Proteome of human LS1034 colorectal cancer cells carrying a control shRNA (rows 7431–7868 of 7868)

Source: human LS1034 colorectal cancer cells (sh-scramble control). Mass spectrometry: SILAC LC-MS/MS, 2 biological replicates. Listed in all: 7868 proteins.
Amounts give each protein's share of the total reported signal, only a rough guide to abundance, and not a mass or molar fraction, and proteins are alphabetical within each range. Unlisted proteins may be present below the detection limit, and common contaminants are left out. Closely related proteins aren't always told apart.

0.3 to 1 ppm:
• ABCA2 [Q9BZC7]
• ABHD4 [Q8TB40]
• ACTR3B/ACTR3C [Q9P1U1]
• AEBP2 [Q6ZN18]
• AGAP2 [Q99490]
• ALMS1 [Q8TCU4]
• AMIGO2 [Q86SJ2]
• AMY2B/AMY2A [P19961]
• ANKRD10 [Q9NXR5]
• ANKRD13D [Q6ZTN6]
• AREL1 [O15033]
• ARHGAP39 [Q9C0H5]
• ARHGAP6 [O43182]
• ARHGEF17 [Q96PE2]
• ARSB [P15848]
• ARV1 [Q9H2C2]
• ARVCF [O00192]
• ATAD2B [Q9ULI0]
• ATF6 [P18850]
• ATG14 [Q6ZNE5]
• ATG4D [Q86TL0]
• ATP2A3 [Q93084]
• ATP9B [O43861]
• ATXN7 [O15265]
• AXIN2 [Q9Y2T1]
• B3GALNT2 [Q8NCR0]
• BAD [Q92934]
• BBS1 [Q8NFJ9]
• BCL2L14 [Q9BZR8]
• BMAL1 [O00327]
• BOLA1 [Q9Y3E2]
• C1RL [Q9NZP8]
• C2CD3 [Q4AC94]
• C2orf76 [Q3KRA6]
• C8orf76/ZHX1-C8orf76 [Q96K31]
• C9orf40 [Q8IXQ3]
• CABLES1 [Q8TDN4]
• CCDC120 [Q96HB5]
• CCDC14 [Q49A88]
• CCNE1 [P24864]
• CCNE2 [O96020]
• CDHR2 [Q9BYE9]
• CDK11A [Q9UQ88]
• CEBPZOS [A8MTT3]
• CENPP [Q6IPU0]
• CEP104 [O60308]
• CFAP43 [Q8NDM7]
• CFB [P00751]
• CHD3 [Q12873]
• CLCN5 [P51795]
• CMC4 [P56277]
• COA4 [Q9NYJ1]
• COL11A1 [P12107]
• COL12A1 [Q99715]
• COL14A1 [Q05707]
• COMP [P49747]
• CRABP2 [P29373]
• CSF2 [P04141]
• CTC1 [Q2NKJ3]
• CYTH1 [Q15438]
• DDHD1 [Q8NEL9]
• DENND1B [Q6P3S1]
• DIS3L [Q8TF46]
• DISC1 [Q9NRI5]
• DNAH3 [Q8TD57]
• DNLZ [Q5SXM8]
• DXO [O77932]
• DYNC1I1 [O14576]
• EFEMP1 [Q12805]
• EFNA1 [P20827]
• EFNA4 [P52798]
• EGFL7 [Q9UHF1]
• ETAA1 [Q9NY74]
• FADS3 [Q9Y5Q0]
• FAM114A1 [Q8IWE2]
• FAM117B [Q6P1L5]
• FAM210B [Q96KR6]
• FAM25G/FAM25C/FAM25A [B3EWG6]
• FBRSL1 [Q9HCM7]
• FBXL12 [Q9NXK8]
• FBXL17 [Q9UF56]
• FBXL3 [Q9UKT7]
• FBXO45 [P0C2W1]
• FBXW8 [Q8N3Y1]
• FCHSD2 [O94868]
• FERMT2 [Q96AC1]
• FHIT [P49789]
• FIRRM [Q9NSG2]
• FMOD [Q06828]
• FN1 [P02751]
• FRRS1 [Q6ZNA5]
• FSCN1 [Q16658]
• FUOM [A2VDF0]
• FZD2/FZD7 [Q14332]
• GABARAPL1 [Q9H0R8]
• GARRE1 [O15063]
• GAS2L3 [Q86XJ1]
• GAS6 [Q14393]
• GCNT3 [O95395]
• GDF15 [Q99988]
• GGNBP2 [Q9H3C7]
• GMPR [P36959]
• GPATCH2L [Q9NWQ4]
• GPRIN1 [Q7Z2K8]
• GRAMD1B [Q3KR37]
• GSTO2 [Q9H4Y5]
• GTDC1 [Q4AE62]
• GUCA2A [Q02747]
• HAGHL [Q6PII5]
• HELB [Q8NG08]
• HEXD [Q8WVB3]
• HILPDA [Q9Y5L2]
• HMG20B [Q9P0W2]
• HYCC1 [Q9BYI3]
• IFT122 [Q9HBG6]
• IFT140 [Q96RY7]
• IGFBP2 [P18065]
• IL20RA [Q9UHF4]
• INTS6L [Q5JSJ4]
• IRS1 [P35568]
• ITPRIP [Q8IWB1]
• JAG2 [Q9Y219]
• KAT14 [Q9H8E8]
• KIF13A [Q9H1H9]
• LARP1B [Q659C4]
• LEF1 [Q9UJU2]
• LIPE [Q05469]
• LRP8 [Q14114]
• LRRC75A [Q8NAA5]
• LTO1 [Q8WV07]
• MAML1 [Q92585]
• MAP3K11 [Q16584]
• MAP3K6 [O95382]
• MBD4 [O95243]
• MBTD1 [Q05BQ5]
• MCOLN1 [Q9GZU1]
• MED26 [O95402]
• MED9 [Q9NWA0]
• METTL25 [Q8N6Q8]
• MFSD11 [O43934]
• MND1 [Q9BWT6]
• MON1A [Q86VX9]
• MPND [Q8N594]
• MUC5AC [P98088]
• MUC7 [Q8TAX7]
• MYRF [Q9Y2G1]
• NCOA1 [Q15788]
• NCOA7 [Q8NI08]
• NEK4 [P51957]
• NFATC3 [Q12968]
• NFKBIE [O00221]
• NGEF [Q8N5V2]
• NOTCH3 [Q9UM47]
• NR1H3/NR1H2 [Q13133]
• NR5A2 [H0Y7S7]
• NUDT22 [Q9BRQ3]
• OSCP1 [Q8WVF1]
• OVOL1 [O14753]
• P3H4 [Q92791]
• PABIR2 [Q7Z309]
• PACC1 [Q9H813]
• PACS2 [Q86VP3]
• PAK6 [Q9NQU5]
• PALB2 [Q86YC2]
• PCSK5 [Q92824]
• PHF20 [Q9BVI0]
• PHLDB3 [Q6NSJ2]
• PHLPP2 [Q6ZVD8]
• PLEKHA4 [Q9H4M7]
• PLXNA3 [P51805]
• POC1B [Q8TC44]
• POLM [Q9NP87]
• PRADC1 [Q9BSG0]
• PROCR [Q9UNN8]
• PRODH [O43272]
• PRR11 [Q96HE9]
• PRR9 [Q5T870]
• PRSS22 [Q9GZN4]
• PTBP2 [Q9UKA9]
• PTOV1 [Q86YD1]
• PTP4A1 [Q93096]
• PTPN13 [Q12923]
• PYROXD2 [Q8N2H3]
• R3HDM4 [Q96D70]
• RAB11FIP2 [Q7L804]
• RAB11FIP3 [O75154]
• RAB15 [P59190]
• RASA3 [Q14644]
• RASEF [Q8IZ41]
• RBKS [Q9H477]
• RBL2 [Q08999]
• RBM23 [Q86U06]
• RELN [P78509]
• RFK [Q969G6]
• RHPN1 [Q8TCX5]
• RMND5B [Q96G75]
• RNASE1 [P07998]
• RNF167 [Q9H6Y7]
• RNF216 [Q9NWF9]
• RSAD1 [Q9HA92]
• RWDD2B [P57060]
• SAV1 [Q9H4B6]
• SBSPON [Q8IVN8]
• SDHAF3 [Q9NRP4]
• SEMG1 [P04279]
• SERGEF [Q9UGK8]
• SESN1 [Q9Y6P5]
• SETD6 [Q8TBK2]
• SETD9 [Q8NE22]
• SEZ6L2 [Q6UXD5]
• SFR1 [Q86XK3]
• SFTPB [P07988]
• SH3BP2 [P78314]
• SLC25A14 [O95258]
• SLC37A3 [Q8NCC5]
• SLC66A2 [Q8N2U9]
• SMOX [Q9NWM0]
• SMPD1 [P17405]
• SMYD4 [Q8IYR2]
• SOS2 [Q07890]
• SPATA13 [Q96N96]
• SPATA33 [Q96N06]
• SPIN2B/SPIN2A [Q9BPZ2]
• SPIRE2 [Q8WWL2]
• SPMIP7 [A4D263]
• SSH2 [Q76I76]
• ST6GAL1 [P15907]
• SYTL2 [Q9HCH5]
• SYTL5 [Q8TDW5]
• TAF1A [Q15573]
• TAF1B [Q53T94]
• TAF1C [Q15572]
• TATDN2 [Q93075]
• TBC1D16 [Q8TBP0]
• TBC1D8 [O95759]
• TBX3 [O15119]
• TC2N [Q8N9U0]
• TCF7L2 [Q9NQB0]
• TEAD3 [Q99594]
• TENT2 [Q6PIY7]
• TFF2 [Q03403]
• TGFA [P01135]
• TGFB1 [P01137]
• TICAM1 [Q8IUC6]
• TICRR [Q7Z2Z1]
• TLNRD1 [Q9H1K6]
• TMEM268 [Q5VZI3]
• TMEM94 [Q12767]
• TNFRSF1A [P19438]
• TPPP3 [Q9BW30]
• TRANK1 [O15050]
• TRAPPC14 [Q8WVR3]
• TRDMT1 [O14717]
• TRMU [O75648]
• TTLL4 [Q14679]
• TWNK [Q96RR1]
• TYRO3 [Q06418]
• UBE2Q2 [Q8WVN8]
• UBTD2 [Q8WUN7]
• UBXN8 [O00124]
• USB1 [Q9BQ65]
• USP37 [Q86T82]
• USP54 [Q70EL1]
• UTY [O14607]
• VGF [O15240]
• WDFY3 [Q8IZQ1]
• WDR25 [Q64LD2]
• WDR54 [Q9H977]
• ZAN [Q9Y493]
• ZBED5 [Q49AG3]
• ZBTB2 [Q8N680]
• ZBTB39 [O15060]
• ZBTB43 [O43298]
• ZCCHC14 [Q8WYQ9]
• ZDHHC21 [Q8IVQ6]
• ZFAND2B [Q8WV99]
• ZFP64 [Q9NTW7]
• ZFYVE9 [O95405]
• ZKSCAN8 [Q15776]
• ZNF146 [Q15072]
• ZNF189 [O75820]
• ZNF234 [Q14588]
• ZNF316 [A6NFI3]
• ZNF324 [O75467]
• ZNF484 [Q5JVG2]
• ZNF518A [Q6AHZ1]
• ZNF524 [Q96C55]
• ZNF561 [Q8N587]
• ZNF620 [Q6ZNG0]
• ZNF639 [Q9UID6]
• ZNF691 [Q5VV52]
• ZNF799/ZNF443 [Q96GE5]
• ZNF845 [Q96IR2]
• ZNF92/ZNF273 [Q03936]
• ZRANB1 [Q9UGI0]
• ZRANB3 [Q5FWF4]
• ZRSR2/ZRSR2P1 [Q15696]
• ZSWIM3 [Q96MP5]
• ZXDC [Q2QGD7]

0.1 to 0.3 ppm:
• ACP7 [Q6ZNF0]
• ALCAM [Q13740]
• ARAP3 [Q8WWN8]
• ARFGEF3 [Q5TH69]
• ARHGAP31 [Q2M1Z3]
• ARMC9 [Q7Z3E5]
• ATP1A3 [P13637]
• B3GNT5 [Q9BYG0]
• B4GALT7 [Q9UBV7]
• BBS2 [Q9BXC9]
• C1QTNF3 [Q9BXJ4]
• CCDC117 [Q8IWD4]
• CCDC138 [Q96M89]
• CDCA7 [Q9BWT1]
• CIR1 [Q86X95]
• CLN3 [Q13286]
• COCH [O43405]
• CPQ [Q9Y646]
• CRY2 [Q49AN0]
• CSNK1G2 [P78368]
• CYLD [Q9NQC7]
• DCBLD1 [Q8N8Z6]
• DGKD [Q16760]
• DHDDS [Q86SQ9]
• DNASE1 [P24855]
• DPY19L4 [Q7Z388]
• ENPP5 [Q9UJA9]
• ERVMER34-1 [Q9H9K5]
• FAM120C [Q9NX05]
• FAM193B [Q96PV7]
• FKBP7 [Q9Y680]
• FRAS1 [Q86XX4]
• FRMD3 [A2A2Y4]
• FSTL3 [O95633]
• FZD1 [Q9UP38]
• GALNT16 [Q8N428]
• HERC3 [Q15034]
• HID1 [Q8IV36]
• HMGN1 [P05114]
• IDS [P22304]
• IFNAR1 [P17181]
• IL27RA [Q6UWB1]
• IMMP1L [Q96LU5]
• IPMK [Q8NFU5]
• IPP [Q9Y573]
• KDM7A [Q6ZMT4]
• KLF12 [Q9Y4X4]
• KLHDC10 [Q6PID8]
• KLK14 [Q9P0G3]
• LRG1 [P02750]
• LRP12 [Q9Y561]
• MAML2 [Q8IZL2]
• MBIP [Q9NS73]
• MECR [Q9BV79]
• MICB [Q29980]
• MYO15A [Q9UKN7]
• NAV1 [Q8NEY1]
• NDEL1 [Q9GZM8]
• NDST2 [P52849]
• NFKBIL1 [Q9UBC1]
• PATZ1 [Q9HBE1]
• PCDH15 [B7ZBT8]
• PCGF5 [Q86SE9]
• PIGV [Q9NUD9]
• PKIB [Q9C010]
• PLXDC2 [Q6UX71]
• PXYLP1 [Q8TE99]
• RASSF3 [Q86WH2]
• RENBP [P51606]
• REPS2 [Q8NFH8]
• REST [Q13127]
• RND3 [P61587]
• RNF146 [Q9NTX7]
• RNF168 [Q8IYW5]
• RTN4R [Q9BZR6]
• RXYLT1 [Q9Y2B1]
• SASH1 [O94885]
• SDCCAG8 [Q86SQ7]
• SENP2 [Q9HC62]
• SERF2 [P84101]
• SIMC1 [Q8NDZ2]
• SLC25A35 [Q3KQZ1]
• SPARC [P09486]
• ST3GAL2 [Q16842]
• STIL [Q15468]
• SUFU [Q9UMX1]
• SULT1E1 [P49888]
• SYT7 [O43581]
• TGFBR3 [Q03167]
• TMEM164 [Q5U3C3]
• TMEM260 [Q9NX78]
• TNFRSF21 [O75509]
• TPST2 [O60704]
• TSPYL2 [Q9H2G4]
• TYMP [P19971]
• UFSP1 [Q6NVU6]
• UGT1A3/UGT1A4 [P35503]
• UPP1 [Q16831]
• VCF1 [Q969W3]
• VWA1 [Q6PCB0]
• ZNF142 [P52746]
• ZNF224 [Q9NZL3]
• ZNF335 [Q9H4Z2]
• ZNF33A/ZNF33B [Q06730]
• ZNF747 [Q9BV97]
• ZNF836 [Q6ZNA1]
• ZZZ3 [Q8IYH5]

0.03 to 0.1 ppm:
• ADAM22 [Q9P0K1]
• AFF1 [P51825]
• ALKBH3 [Q96Q83]
• CALB2/CALB1 [P22676]
• CD109 [Q6YHK3]
• CES3 [Q6UWW8]
• CREBZF [Q9NS37]
• DEPDC1 [Q5TB30]
• ELF4 [Q99607]
• ERF [P50548]
• FAM200C [Q8IZ13]
• GANC [Q8TET4]
• GASK1B [Q6UWH4]
• GCNT1 [Q02742]
• GTF2A2 [P52657]
• HIVEP1 [P15822]
• IL10RB [Q08334]
• IL17RB [Q9NRM6]
• LRP4 [O75096]
• LRRC19 [Q9H756]
• LTBP3 [Q9NS15]
• MEGF8 [Q7Z7M0]
• MELTF [P08582]
• PIGM [Q9H3S5]
• PITPNM2 [Q9BZ72]
• PPP1R14B [Q96C90]
• SERPING1 [P05155]
• TNFRSF12A [Q9NP84]
• ZNF623 [O75123]

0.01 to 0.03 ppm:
• NDST1 [P52848]
• PLXND1 [Q9Y4D7]
• PTPRD [P23468]